== 25-Hydroxycholesterol sulfate ==

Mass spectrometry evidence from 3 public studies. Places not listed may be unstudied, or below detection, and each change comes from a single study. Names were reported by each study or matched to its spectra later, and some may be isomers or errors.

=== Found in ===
* cecum (Mus musculus); 1 study
* colon mucosa (Mus musculus); 1 study
* feces (microbial community with Homo sapiens); 1 study